Oryza sativa CYL1 (Cyclase-like protein 1)

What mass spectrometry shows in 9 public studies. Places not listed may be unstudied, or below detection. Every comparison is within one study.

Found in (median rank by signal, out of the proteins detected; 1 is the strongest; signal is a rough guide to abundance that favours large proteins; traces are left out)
leaf (Oryza sativa with Magnaporthe oryzae); rank 200 of 2300 (1 study)
leaf; rank 1000 of 6200 (5 studies, 400 to 2700)
seed; rank 1200 of 6000 (1 study)
cultured cells; rank 920 of 1900 (1 study)
anther; rank 1200 of 1700 (1 study)
shoot; rank 1900 of 4300 (1 study)
shoot (Oryza sativa with Rhizoctonia solani); rank 2000 of 4300 (1 study)
seedling; rank 2700 of 4200 (1 study)